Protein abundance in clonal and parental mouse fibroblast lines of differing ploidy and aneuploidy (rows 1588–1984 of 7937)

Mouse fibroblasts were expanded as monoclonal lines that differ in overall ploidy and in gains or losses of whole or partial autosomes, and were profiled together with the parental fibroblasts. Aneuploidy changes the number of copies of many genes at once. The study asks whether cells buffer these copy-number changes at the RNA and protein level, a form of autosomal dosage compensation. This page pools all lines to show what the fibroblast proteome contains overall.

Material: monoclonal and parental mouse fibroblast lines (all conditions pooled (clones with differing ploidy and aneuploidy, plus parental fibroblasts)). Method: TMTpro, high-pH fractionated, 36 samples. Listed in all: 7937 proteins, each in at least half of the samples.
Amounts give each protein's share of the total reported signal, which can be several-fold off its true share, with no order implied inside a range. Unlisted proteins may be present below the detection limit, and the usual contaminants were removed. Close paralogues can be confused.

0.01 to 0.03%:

| Gene name | Accession | Name |
| --- | --- | --- |
| Abcd3 | P55096 | ATP-binding cassette sub-family D member 3 |
| Abhd12 | Q99LR1 | Lysophosphatidylserine lipase ABHD12 |
| Abi3bp | A0A338P6S8 | submitted name: ABI family member 3 binding protein |
| Acp2 | A0A5F8MPS7 | Lysosomal acid phosphatase |
| Acsl3 | Q9CZW4 | Fatty acid CoA ligase Acsl3 |
| Adam17 | B7ZNJ0 | submitted name: A disintegrin and metallopeptidase domain 17 |
| Adam9 | A0A140LHU0 | submitted name: A disintegrin and metallopeptidase domain 9 (meltrin gamma) |
| Adh5 | Q6P5I3 | S-(hydroxymethyl)glutathione dehydrogenase |
| Adnp | Q9Z103 | Activity-dependent neuroprotector homeobox protein |
| Adsl | P54822 | Adenylosuccinate lyase |
| Afdn | E9Q9C3 | submitted name: Afadin, adherens junction formation factor |
| Aimp2 | Q8R010 | Aminoacyl tRNA synthase complex-interacting multifunctional protein 2 |
| Aip | O08915 | AH receptor-interacting protein |
| Aldh16a1 | A0A1B0GSU0 | Aldehyde dehydrogenase family 16 member A1 |
| Aldh4a1 | Q8CHT0 | Delta-1-pyrroline-5-carboxylate dehydrogenase, mitochondrial |
| Alg2 | Q9DBE8 | Alpha-1,3/1,6-mannosyltransferase ALG2 |
| Alg5 | Q9CTE8 | dolichyl-phosphate beta-glucosyltransferase |
| Anapc1 | B7ZNX2 | submitted name: Anaphase promoting complex subunit 1 |
| Ank3 | G5E8K5 | Ankyrin-3 |
| Ano10 | Q8BH79 | Anoctamin-10 |
| Anp32b | Q9EST5 | Acidic leucine-rich nuclear phosphoprotein 32 family member B |
| Ap2s1 | P62743 | AP-2 complex subunit sigma |
| Ap3m1 | Q9DBU8 | AP-3 complex subunit mu-1 |
| App | P12023 | Amyloid-beta precursor protein |
| Arf6 | Q3U0D7 | ADP-ribosylation factor 6 |
| Arfgap2 | Q99K28 | ADP-ribosylation factor GTPase-activating protein 2 |
| Arfgef2 | A2A5R2 | Brefeldin A-inhibited guanine nucleotide-exchange protein 2 |
| Arfip1 | G5E8V9 | Arfaptin-1 |
| Arglu1 | Q3UL36 | Arginine and glutamate-rich protein 1 |
| Arhgap5 | B9EKC3 | submitted name: Rho GTPase activating protein 5 |
| Arhgef17 | Q80U35 | Rho guanine nucleotide exchange factor 17 |
| Arhgef7 | A0A0R4J0X8 | submitted name: Rho guanine nucleotide exchange factor (GEF7) |
| Arid1a | E9QAQ7 | submitted name: AT rich interactive domain 1A (SWI-like) |
| Arsa | P50428 | Arylsulfatase A |
| Atp5if1 | E9PV44 | ATPase inhibitor, mitochondrial |
| Atp5mg | Q9CQY3 | ATP synthase subunit |
| Atp5mk | Q78IK2 | ATP synthase F(0) complex subunit k, mitochondrial |
| B3glct | Q8BHT6 | Beta-1,3-glucosyltransferase |
| Bcat1 | Q3TJN1 | Branched-chain-amino-acid aminotransferase |
| Bcat2 | O35855 | Branched-chain-amino-acid aminotransferase, mitochondrial |
| Bicc1 | Q99MQ1 | Protein bicaudal C homolog 1 |
| Blvra | Q9CY64 | Biliverdin reductase A |
| Bms1 | Q6ZQH0 | submitted name: MKIAA0187 protein |
| Bop1 | P97452 | Ribosome biogenesis protein BOP1 |
| Bpnt2 | Q80V26 | Golgi-resident adenosine 3',5'-bisphosphate 3'-phosphatase |
| Bsg | P18572 | Basigin |
| Btf3 | Q64152 | Transcription factor BTF3 |
| Camk2g | Q923T9 | Calcium/calmodulin-dependent protein kinase type II subunit gamma |
| Cbr1 | P48758 | Carbonyl reductase [NADPH] 1 |
| Cc2d1b | Q8BRN9 | Coiled-coil and C2 domain-containing protein 1B |
| Ccdc124 | Q9D8X2 | Coiled-coil domain-containing protein 124 |
| Ccdc22 | Q9JIG7 | Coiled-coil domain-containing protein 22 |
| Cdc16 | Q3TI84 | submitted name: Uncharacterized protein |
| Cdv3 | Q4VAA2 | Protein CDV3 |
| Celf1 | A0A0R4J0T5 | submitted name: CUGBP, Elav-like family member 1 |
| Cercam | A3KGW5 | Inactive glycosyltransferase 25 family member 3 |
| Cherp | G5E8I8 | submitted name: Calcium homeostasis endoplasmic reticulum protein |
| Chmp1a | Q921W0 | Charged multivesicular body protein 1a |
| Chmp1b1 | Q99LU0 | Charged multivesicular body protein 1B1 |
| Clasp2 | Q08EB6 | submitted name: CLIP associating protein 2 |
| Clpp | O88696 | ATP-dependent Clp protease proteolytic subunit, mitochondrial |
| Clptm1 | Q8VBZ3 | Putative lipid scramblase CLPTM1 |
| Clybl | Q8R4N0 | Citramalyl-CoA lyase, mitochondrial |
| Cnpy3 | Q9DAU1 | Protein canopy homolog 3 |
| Cog4 | Q8R1U1 | Conserved oligomeric Golgi complex subunit 4 |
| Cpsf7 | Q8BTV2 | Cleavage and polyadenylation specificity factor subunit 7 |
| Crk | Q5ND51 | Adapter molecule crk |
| Crkl | P47941 | Crk-like protein |
| Csgalnact1 | Q8BJQ9 | Chondroitin sulfate N-acetylgalactosaminyltransferase 1 |
| Csnk2a2 | Q545V8 | Protein kinase domain-containing protein |
| Ctsk | P55097 | Cathepsin K |
| Cux1 | H3BJN3 | Protein CASP |
| Dag1 | Q544G5 | Dystroglycan 1 |
| Dbt | P53395 | Lipoamide acyltransferase component of branched-chain alpha-keto acid dehydrogenase complex, mitochondrial |
| Dcaf8 | Q8N7N5 | DDB1- and CUL4-associated factor 8 |
| Dctn3 | Q9Z0Y1 | Dynactin subunit 3 |
| Dennd2b | Q924W7 | DENN domain-containing protein 2B |
| Dhrs4 | Q3UIB5 | NADPH-dependent retinol dehydrogenase/reductase |
| Dhx29 | Q6PGC1 | ATP-dependent RNA helicase DHX29 |
| Dhx36 | Q8VHK9 | ATP-dependent DNA/RNA helicase DHX36 |
| Dnaja3 | Q99M87 | DnaJ homolog subfamily A member 3, mitochondrial |
| Dnajb1 | Q9QYJ3 | DnaJ homolog subfamily B member 1 |
| Dnajb4 | Q9D832 | DnaJ homolog subfamily B member 4 |
| Dnajc1 | Q61712 | DnaJ homolog subfamily C member 1 |
| Dpm1 | O70152 | Dolichol-phosphate mannosyltransferase subunit 1 |
| Dpp9 | Q8BVG4 | Dipeptidyl peptidase 9 |
| Dut | Q9CQ43 | Deoxyuridine 5'-triphosphate nucleotidohydrolase |
| Dync1li2 | Q6PDL0 | Cytoplasmic dynein 1 light intermediate chain 2 |
| Dynll1 | P63168 | Dynein light chain 1, cytoplasmic |
| E9PX30 | E9PX30 | Mitogen-activated protein kinase kinase kinase kinase 5 |
| Ebna1bp2 | Q9D903 | Probable rRNA-processing protein EBP2 |
| Ech1 | O35459 | Delta(3,5)-Delta(2,4)-dienoyl-CoA isomerase, mitochondrial |
| Eci2 | Q9WUR2 | Enoyl-CoA delta isomerase 2 |
| Edf1 | Q9JMG1 | Endothelial differentiation-related factor 1 |
| Eef1e1 | Q9D1M4 | Eukaryotic translation elongation factor 1 epsilon-1 |
| Efl1 | Q8C0D5 | Elongation factor-like GTPase 1 |
| Ehbp1l1 | E9QP49 | submitted name: EH domain binding protein 1-like 1 |
| Eif1ax | Q8BMJ3 | Eukaryotic translation initiation factor 1A, X-chromosomal |
| Eif3m | Q99JX4 | Eukaryotic translation initiation factor 3 subunit M |
| Eif4a2 | P10630 | Eukaryotic initiation factor 4A-II |
| Eif4e | P63073 | Eukaryotic translation initiation factor 4E |
| Elmo2 | Q8BHL5 | Engulfment and cell motility protein 2 |
| Eloc | A0A087WNT1 | Elongin-C |
| Elp3 | Q9CZX0 | Elongator complex protein 3 |
| Emc2 | Q6A0D1 | ER membrane protein complex subunit 2 |
| Emc8 | O70378 | ER membrane protein complex subunit 8 |
| Enah | E9QLZ9 | submitted name: ENAH actin regulator |
| Epb41l1 | A2AUK8 | submitted name: Erythrocyte membrane protein band 4.1 like 1 |
| Erlin1 | Q91X78 | Erlin-1 |
| Ewsr1 | Q5SUS9 | submitted name: Ewing sarcoma breakpoint region 1 |
| Exoc7 | O35250 | Exocyst complex component 7 |
| Fads1 | Q920L1 | Acyl-CoA (8-3)-desaturase |
| Fads2 | Q9Z0R9 | Acyl-CoA 6-desaturase |
| Faf1 | P54731 | FAS-associated factor 1 |
| Fam162a | Q9D6U8 | Protein FAM162A |
| Far1 | Q922J9 | Fatty acyl-CoA reductase 1 |
| Fdps | Q3US29 | Farnesyl pyrophosphate synthase |
| Fdxr | Q3UZ58 | NADPH:adrenodoxin oxidoreductase, mitochondrial |
| Fen1 | Q8C5X6 | Flap endonuclease 1 |
| Fis1 | Q9CQ92 | Mitochondrial fission 1 protein |
| Fkbp15 | Q6P9Q6 | FK506-binding protein 15 |
| Fkbp8 | O35465 | Peptidyl-prolyl cis-trans isomerase FKBP8 |
| Fmn1 | A0A5F8MPL0 | submitted name: Formin 1 |
| Fmnl2 | F8VPR2 | submitted name: Formin-like 2 |
| Fnbp1l | E9PUK3 | Formin-binding protein 1-like |
| Fxr2 | A0A991EKZ2 | submitted name: FMR1 autosomal homolog 2 |
| Fyco1 | Q8VDC1 | FYVE and coiled-coil domain-containing protein 1 |
| Gak | A0A0R4J0F6 | submitted name: Cyclin G associated kinase |
| Gar1 | Q3TKG5 | H/ACA ribonucleoprotein complex subunit |
| Gemin5 | A2AFQ9 | submitted name: Gem nuclear organelle associated protein 5 |
| Get3 | O54984 | ATPase GET3 |
| Gigyf2 | Q6Y7W8 | GRB10-interacting GYF protein 2 |
| Gmppa | Q3UNC0 | Mannose-1-phosphate guanyltransferase alpha |
| Gnaq | P21279 | Guanine nucleotide-binding protein G(q) subunit alpha |
| Gnl1 | P36916 | Guanine nucleotide-binding protein-like 1 |
| Golga4 | Q91VW5 | Golgin subfamily A member 4 |
| Gosr2 | O35166 | Golgi SNAP receptor complex member 2 |
| Gpaa1 | Q9WTK3 | GPI-anchor transamidase component GPAA1 |
| Gpt2 | Q8BGT5 | Alanine aminotransferase 2 |
| Grb10 | Q60760 | Growth factor receptor-bound protein 10 |
| Gsk3b | E9QAQ5 | Glycogen synthase kinase-3 beta |
| Gstm5 | P48774 | Glutathione S-transferase Mu 5 |
| H2az1 | P0C0S6 | Histone H2A.Z |
| Hmgcs1 | Q3UJ70 | Hydroxymethylglutaryl-CoA synthase |
| Hmgn2 | Q5XK38 | Non-histone chromosomal protein HMG-17 |
| Hspa2 | P17156 | Heat shock-related 70 kDa protein 2 |
| Hspa4l | P48722 | Heat shock 70 kDa protein 4L |
| Hspb8 | Q9JK92 | Heat shock protein beta-8 |
| Htatsf1 | Q8BGC0 | 17S U2 SnRNP complex component HTATSF1 |
| Idh3g | P70404 | Isocitrate dehydrogenase [NAD] subunit gamma 1, mitochondrial |
| Idi1 | P58044 | Isopentenyl-diphosphate Delta-isomerase 1 |
| Igf2bp1 | O88477 | Insulin-like growth factor 2 mRNA-binding protein 1 |
| Ints1 | A0A0G2JH17 | submitted name: Integrator complex subunit 1 |
| Ist1 | Q9CX00 | IST1 homolog |
| Itga1 | Q3V3R4 | Integrin alpha-1 |
| Jpt2 | Q6PGH2 | Jupiter microtubule associated homolog 2 |
| Jup | Q02257 | Junction plakoglobin |
| Kif13b | A0A286YCV9 | submitted name: Kinesin family member 13B |
| Lactb | Q80UJ8 | submitted name: Lactb protein |
| Lamtor1 | Q9CQ22 | Ragulator complex protein LAMTOR1 |
| Larp4b | Q6A0A2 | La-related protein 4B |
| Lclat1 | B0V2Q7 | submitted name: Lclat1 protein |
| Lgmn | A2RTI3 | Legumain |
| Lig1 | Q3U4X8 | DNA ligase |
| Lmcd1 | Q3TVW6 | LIM and cysteine-rich domains protein 1 |
| Lrrc47 | E9PV22 | submitted name: Leucine rich repeat containing 47 |
| Ltbp3 | Q61810 | Latent-transforming growth factor beta-binding protein 3 |
| Lypla1 | P97823 | Acyl-protein thioesterase 1 |
| M6pr | P24668 | Cation-dependent mannose-6-phosphate receptor |
| Maged2 | Q9ER67 | submitted name: MAGE family member D2 |
| Marcksl1 | P28667 | MARCKS-related protein |
| Mat2b | Q99LB6 | Methionine adenosyltransferase 2 subunit beta |
| Mccc1 | Q99MR8 | Methylcrotonoyl-CoA carboxylase subunit alpha, mitochondrial |
| Mccc2 | Q3ULD5 | Methylcrotonoyl-CoA carboxylase beta chain, mitochondrial |
| Metap1 | Q8BP48 | Methionine aminopeptidase 1 |
| Mgat1 | Q544F0 | Alpha-1,3-mannosyl-glycoprotein 2-beta-N-acetylglucosaminyltransferase |
| Mmp2 | P33434 | 72 kDa type IV collagenase |
| Mon2 | Q80TL7 | Protein MON2 homolog |
| Mpp1 | Q542P4 | 55 kDa erythrocyte membrane protein |
| Mri1 | Q9CQT1 | Methylthioribose-1-phosphate isomerase |
| Mrpl37 | Q921S7 | Large ribosomal subunit protein mL37 |
| Mrpl41 | Q9CQN7 | Large ribosomal subunit protein mL41 |
| Mrps26 | Q80ZS3 | Small ribosomal subunit protein mS26 |
| Mrps27 | Q8BK72 | Small ribosomal subunit protein mS27 |
| Mrps34 | Q9JIK9 | Small ribosomal subunit protein mS34 |
| Msh2 | P43247 | DNA mismatch repair protein Msh2 |
| Msh6 | P54276 | DNA mismatch repair protein Msh6 |
| Mtch1 | Q791T5 | Mitochondrial carrier homolog 1 |
| Mtor | Q9JLN9 | Serine/threonine-protein kinase mTOR |
| Mtpn | P62774 | Myotrophin |
| Mtx1 | A0A6I8MWZ8 | Metaxin-1 |
| Mydgf | Q9CPT4 | Myeloid-derived growth factor |
| Myg1 | Q9JK81 | MYG1 exonuclease |
| Nampt | Q3TLX1 | Nicotinamide phosphoribosyltransferase |
| Ncapg | E9PWG6 | submitted name: Non-SMC condensin I complex, subunit G |
| Ncoa5 | Q91W39 | Nuclear receptor coactivator 5 |
| Ncor2 | F8VQL9 | submitted name: Nuclear receptor co-repressor 2 |
| Ndrg1 | B7ZWC0 | Protein NDRG1 |
| Ndufa2 | Q9CQ75 | NADH dehydrogenase [ubiquinone] 1 alpha subcomplex subunit 2 |
| Ndufa7 | Q9Z1P6 | NADH dehydrogenase [ubiquinone] 1 alpha subcomplex subunit 7 |
| Ndufa8 | Q9DCJ5 | NADH dehydrogenase [ubiquinone] 1 alpha subcomplex subunit 8 |
| Ndufaf2 | Q59J78 | NADH dehydrogenase [ubiquinone] 1 alpha subcomplex assembly factor 2 |
| Ndufb5 | Q8BU20 | NADH dehydrogenase [ubiquinone] 1 beta subcomplex subunit 5, mitochondrial |
| Ndufs7 | Q9DC70 | NADH dehydrogenase [ubiquinone] iron-sulfur protein 7, mitochondrial |
| Ndufs8 | Q5M9P5 | NADH dehydrogenase [ubiquinone] iron-sulfur protein 8, mitochondrial |
| Nedd8 | P29595 | Ubiquitin-like protein NEDD8 |
| Nemf | Q8CCP0 | Ribosome quality control complex subunit NEMF |
| Nenf | Q9CQ45 | Neudesin |
| Nfkb2 | Q4U105 | submitted name: NF-kB2 splice variant 4 |
| Nfu1 | A0A0N4SUH8 | NFU1 iron-sulfur cluster scaffold homolog, mitochondrial |
| Nmral1 | Q8K2T1 | NmrA-like family domain-containing protein 1 |
| Noc2l | Q3UZI6 | Nucleolar complex protein 2 homolog |
| Nop14 | Q8R3N1 | Nucleolar protein 14 |
| Notch2 | O35516 | Neurogenic locus notch homolog protein 2 |
| Npc1 | O35604 | NPC intracellular cholesterol transporter 1 |
| Nup188 | Q6ZQH8 | Nucleoporin NUP188 |
| Nup54 | Q8BTS4 | Nuclear pore complex protein Nup54 |
| Nup88 | Q8CEC0 | Nuclear pore complex protein Nup88 |
| Ogfr | Q80UU6 | submitted name: Opioid growth factor receptor |
| Osmr | B9EHD2 | submitted name: Oncostatin M receptor |
| Oxsr1 | Q6P9R2 | Serine/threonine-protein kinase OSR1 |
| Pacsin3 | Q99JB8 | Protein kinase C and casein kinase II substrate protein 3 |
| Pafah1b3 | Q3TJC2 | 1-alkyl-2-acetylglycerophosphocholine esterase |
| Papss2 | O88428 | Bifunctional 3'-phosphoadenosine 5'-phosphosulfate synthase 2 |
| Parn | A0A0R4J0P6 | Poly(A)-specific ribonuclease PARN |
| Pbdc1 | Q9D0B6 | Protein PBDC1 |
| Pcmt1 | E0CYV0 | Protein-L-isoaspartate O-methyltransferase |
| Pdap1 | Q3UHX2 | 28 kDa heat- and acid-stable phosphoprotein |
| Pdcl3 | Q8BVF2 | Phosducin-like protein 3 |
| Pdlim2 | Q8R1G6 | PDZ and LIM domain protein 2 |
| Pea15 | Q62048 | Astrocytic phosphoprotein PEA-15 |
| Pelp1 | A0A158SIT8 | Proline-, glutamic acid- and leucine-rich protein 1 |
| Penk | P22005 | Proenkephalin-A |
| Pfdn2 | O70591 | Prefoldin subunit 2 |
| Pfkm | P47857 | ATP-dependent 6-phosphofructokinase, muscle type |
| Pgp | Q8CHP8 | Glycerol-3-phosphate phosphatase |
| Phf5a | P83870 | PHD finger-like domain-containing protein 5A |
| Pi4k2a | Q2TBE6 | Phosphatidylinositol 4-kinase type 2-alpha |
| Pigs | Q3U643 | GPI transamidase component PIG-S |
| Pik3c2a | F8VPL2 | submitted name: Phosphatidylinositol-4-phosphate 3-kinase catalytic subunit type 2 alpha |
| Pkn2 | Q8BWW9 | Serine/threonine-protein kinase N2 |
| Plxdc2 | Q9DC11 | Plexin domain-containing protein 2 |
| Pmm2 | Q9Z2M7 | Phosphomannomutase 2 |
| Poglut1 | Q8BYB9 | Protein O-glucosyltransferase 1 |
| Poglut2 | Q9JHP7 | Protein O-glucosyltransferase 2 |
| Poglut3 | G5E897 | Protein O-glucosyltransferase 3 |
| Poldip2 | Q91VA6 | Polymerase delta-interacting protein 2 |
| Poldip3 | Q3U8V1 | RRM domain-containing protein |
| Pon3 | Q62087 | Serum paraoxonase/lactonase 3 |
| Ppfia1 | B8QI33 | submitted name: Liprin-alpha 1 |
| Ppil1 | Q3U0J1 | Peptidyl-prolyl cis-trans isomerase |
| Ppm1a | P49443 | Protein phosphatase 1A |
| Ppp1ca | P62137 | Serine/threonine-protein phosphatase PP1-alpha catalytic subunit |
| Ppp3r1 | Q63810 | Calcineurin subunit B type 1 |
| Prkag1 | Q3TWR3 | 5'-AMP-activated protein kinase subunit gamma-1 |
| Prkar2b | P31324 | cAMP-dependent protein kinase type II-beta regulatory subunit |
| Prp4k | Q61136 | Serine/threonine-protein kinase PRP4 homolog |
| Prpf31 | Q8CCF0 | U4/U6 small nuclear ribonucleoprotein Prp31 |
| Psmb6 | Q60692 | Proteasome subunit beta type-6 |
| Psmb7 | P70195 | Proteasome subunit beta type-7 |
| Psmd5 | Q8BJY1 | 26S proteasome non-ATPase regulatory subunit 5 |
| Psph | Q99LS3 | Phosphoserine phosphatase |
| Ptges2 | Q8BWM0 | Prostaglandin E synthase 2 |
| Ptgfrn | Q9WV91 | Prostaglandin F2 receptor negative regulator |
| Ptgr1 | Q91YR9 | Prostaglandin reductase 1 |
| Ptgs1 | Q3UZ23 | Prostaglandin G/H synthase 1 |
| Ptk2 | A0A5F8MPY3 | Focal adhesion kinase 1 |
| Ptma | Q3UA54 | Prothymosin alpha |
| Ptms | Q66JR8 | Eukaryotic translation initiation factor 5A-1 |
| Ptpa | Q543N6 | Serine/threonine-protein phosphatase 2A activator |
| Pttg1ip | Q8R143 | Pituitary tumor-transforming gene 1 protein-interacting protein |
| Pxn | F8VQ28 | Paxillin |
| Pycr1 | Q3UTR5 | Pyrroline-5-carboxylate reductase |
| Qki | Q9QYS9 | KH domain-containing RNA-binding protein QKI |
| Rab12 | A2CG35 | submitted name: RAB12, member RAS oncogene family |
| Rab23 | Q0PD32 | submitted name: Rab23 |
| Rab31 | Q921E2 | Ras-related protein Rab-31 |
| Rab3gap1 | Q3UYK8 | Rab3 GTPase-activating protein catalytic subunit |
| Rab5b | Q0PD56 | submitted name: Rab5B |
| Rab9a | Q9R0M6 | Ras-related protein Rab-9A |
| Rabep1 | O35551 | Rab GTPase-binding effector protein 1 |
| Rabep2 | Q91WG2 | Rab GTPase-binding effector protein 2 |
| Ranbp3 | A0A3B2WCL5 | submitted name: RAN binding protein 3 |
| Rasa1 | E9PYG6 | submitted name: RAS p21 protein activator 1 |
| Rbfox2 | Q8BP71 | RNA binding protein fox-1 homolog 2 |
| Rbm15 | Q0VBL3 | RNA-binding protein 15 |
| Rbm28 | Q8CGC6 | RNA-binding protein 28 |
| Rbms1 | Q91W59 | RNA-binding motif, single-stranded-interacting protein 1 |
| Rheb | Q540E6 | submitted name: RHEB-like protein |
| Rin1 | A0A2C9F2A2 | submitted name: Ras and Rab interactor 1 |
| Ripk1 | Q60855 | Receptor-interacting serine/threonine-protein kinase 1 |
| Ripk3 | Q9QZL0 | Receptor-interacting serine/threonine-protein kinase 3 |
| Rnmt | Q9D0L8 | mRNA cap guanine-N(7) methyltransferase |
| Rnpep | Q8VCT3 | Aminopeptidase B |
| Rock1 | P70335 | Rho-associated protein kinase 1 |
| Rpap3 | Q9D706 | RNA polymerase II-associated protein 3 |
| Rpl14-ps1 | Q569Z0 | Large ribosomal subunit protein eL14 |
| Rps15 | P62843 | Small ribosomal subunit protein uS19 |
| Rps29 | P62274 | Small ribosomal subunit protein uS14 |
| Rragc | Q99K70 | Ras-related GTP-binding protein C |
| Rtn3 | Q9ES97 | Reticulon-3 |
| S100a13 | Q545H7 | S100/CaBP-9k-type calcium binding subdomain domain-containing protein |
| Scpep1 | Q920A5 | Retinoid-inducible serine carboxypeptidase |
| Scrib | Q80U72 | Protein scribble homolog |
| Sec24b | Q80ZX0 | submitted name: Sec24 related gene family, member B (S. cerevisiae) |
| Sel1l | Q5DTL8 | submitted name: MKIAA4137 protein |
| Serpinf1 | P97298 | Pigment epithelium-derived factor |
| Setd3 | Q91WC0 | Actin-histidine N-methyltransferase |
| Sf1 | Q64213 | Splicing factor 1 |
| Sh3bgrl3 | Q91VW3 | SH3 domain-binding glutamic acid-rich-like protein 3 |
| Sh3bp1 | P55194 | SH3 domain-binding protein 1 |
| Sh3pxd2b | A0A5F8MPP7 | submitted name: SH3 and PX domains 2B |
| Skic2 | Q6NZR5 | Superkiller complex protein 2 |
| Skic8 | A0MNP4 | Superkiller complex protein 8 |
| Slc27a4 | Q91VE0 | Long-chain fatty acid transport protein 4 |
| Sltm | Q8CH25 | SAFB-like transcription modulator |
| Smarce1 | O54941 | SWI/SNF-related matrix-associated actin-dependent regulator of chromatin subfamily E member 1 |
| Snap23 | Q9D3L3 | Synaptosomal-associated protein |
| Snap47 | Q8R570 | Synaptosomal-associated protein 47 |
| Snrpb2 | Q9CQI7 | U2 small nuclear ribonucleoprotein B'' |
| Snrpg | P62309 | Small nuclear ribonucleoprotein G |
| Snu13 | Q9D0T1 | NHP2-like protein 1 |
| Snx12 | Q3V2H3 | submitted name: Sorting nexin 12 |
| Snx18 | Q8C788 | Sorting nexin |
| Snx7 | F8WI30 | submitted name: Sorting nexin 7 |
| Soat1 | Q06EZ3 | O-acyltransferase |
| Spcs2 | A0A140LHG8 | Signal peptidase complex subunit 2 |
| Spcs3 | Q6ZWQ7 | Signal peptidase complex subunit 3 |
| Sptlc2 | Q542D6 | Aminotransferase class I/classII domain-containing protein |
| Srrm1 | Q52KI8 | Serine/arginine repetitive matrix protein 1 |
| Srsf9 | Q9D0B0 | Serine/arginine-rich splicing factor 9 |
| Stat1 | A0A087WSP5 | Signal transducer and activator of transcription |
| Strn | O55106 | Striatin |
| Sub1 | P11031 | Activated RNA polymerase II transcriptional coactivator p15 |
| Supt6h | Q62383 | Transcription elongation factor SPT6 |
| Syap1 | Q9D5V6 | Synapse-associated protein 1 |
| Sympk | Q80X82 | Symplekin |
| Synm | Q70IV5 | Synemin |
| Synpo | E9Q3E2 | submitted name: Synaptopodin |
| Taf15 | Q8BQ46 | submitted name: TAF15 RNA polymerase II, TATA box binding protein (TBP)-associated factor |
| Tbca | Q5I0U7 | Tubulin-specific chaperone A |
| Tbcb | Q9D1E6 | Tubulin-folding cofactor B |
| Tbrg4 | Q91YM4 | FAST kinase domain-containing protein 4 |
| Tcea1 | P10711 | Transcription elongation factor A protein 1 |
| Tcirg1 | Q9JHF5 | V-type proton ATPase subunit a |
| Tex10 | Q3URQ0 | Testis-expressed protein 10 |
| Tgfb1i1 | Q62219 | Transforming growth factor beta-1-induced transcript 1 protein |
| Tgm2 | P21981 | Protein-glutamine gamma-glutamyltransferase 2 |
| Thoc5 | A0A0R4J0J6 | submitted name: THO complex 5 |
| Thumpd1 | Q99J36 | THUMP domain-containing protein 1 |
| Thyn1 | Q91YJ3 | Thymocyte nuclear protein 1 |
| Timm50 | Q9D880 | Mitochondrial import inner membrane translocase subunit TIM50 |
| Tmed3 | Q78IS1 | Transmembrane emp24 domain-containing protein 3 |
| Tmsb4x | Q6ZWX2 | Thymosin beta |
| Tns2 | Q8CGB6 | Tensin-2 |
| Tpp1 | O89023 | Tripeptidyl-peptidase 1 |
| Tra2a | E9QP00 | submitted name: Transformer 2 alpha |
| Tra2b | P62996 | Transformer-2 protein homolog beta |
| Trrap | A0A1D5RLL4 | submitted name: Transformation/transcription domain-associated protein |
| Tsfm | A0A1S6GWJ9 | Elongation factor Ts, mitochondrial |
| Tsnax | Q9QZE7 | Translin-associated protein X |
| Tspan6 | O70401 | Tetraspanin-6 |
| Ttll12 | Q3UDE2 | Tubulin--tyrosine ligase-like protein 12 |
| Tuba4a | A0A0A0MQA5 | Tubulin alpha chain |
| Txndc12 | Q9CQU0 | Thioredoxin domain-containing protein 12 |
| U2af1 | Q14C24 | submitted name: U2 small nuclear ribonucleoprotein auxiliary factor (U2AF) 1 |
| Uaca | A0A0R4J0S7 | submitted name: Uveal autoantigen with coiled-coil domains and ankyrin repeats |
| Ube2i | P63280 | SUMO-conjugating enzyme UBC9 |
| Ube2k | Q6ZWQ6 | submitted name: Uncharacterized protein |
| Ube2m | P61082 | NEDD8-conjugating enzyme Ubc12 |
| Ube3c | Q80U95 | Ubiquitin-protein ligase E3C |
| Ube4b | A0A5F8MP95 | Ubiquitin conjugation factor E4 |
| Ubr2 | Q3UHE0 | E3 ubiquitin-protein ligase |
| Ubr5 | A0A2I3BQS6 | submitted name: Ubiquitin protein ligase E3 component n-recognin 5 |
| Ubxn1 | Q922Y1 | UBX domain-containing protein 1 |
| Ufd1 | P70362 | Ubiquitin recognition factor in ER-associated degradation protein 1 |
| Ufsp2 | Q99K23 | Ufm1-specific protease 2 |
| Unc45a | A0A5K1VVS7 | submitted name: Unc-45 myosin chaperone A |
| Usp4 | P35123 | Ubiquitin carboxyl-terminal hydrolase 4 |
| Utp4 | Q3UJY3 | submitted name: Uncharacterized protein |
| Utp6 | Q8VCY6 | U3 small nucleolar RNA-associated protein 6 homolog |
| Vamp7 | P70280 | Vesicle-associated membrane protein 7 |
| Vbp1 | P61759 | Prefoldin subunit 3 |
| Vps26b | Q8C0E2 | Vacuolar protein sorting-associated protein 26B |
| Vps35l | Q8BWQ6 | VPS35 endosomal protein-sorting factor-like |
| Vti1b | Q91XH6 | submitted name: Vesicle transport through interaction with t-SNAREs 1B |
| Washc2 | Q6PGL7 | WASH complex subunit 2 |
| Washc4 | Q3UMB9 | WASH complex subunit 4 |
| Wbp11 | Q3U6Q1 | WW domain-binding protein 11 |
| Wdr36 | Q3TAQ9 | submitted name: WD repeat domain 36 |
| Wdr43 | Q6ZQL4 | WD repeat-containing protein 43 |
| Xpo7 | A0A2I3BQV5 | submitted name: Exportin 7 |
| Xpot | A0A1W2P7Q6 | Exportin-T |
| Yipf3 | Q3UDR8 | Protein YIPF3 |
| Yme1l1 | O88967 | ATP-dependent zinc metalloprotease YME1L1 |
| Zc3hav1 | D3Z5I1 | submitted name: Zinc finger CCCH type, antiviral 1 |
| Zfp638 | E9QML5 | submitted name: Zinc finger protein 638 |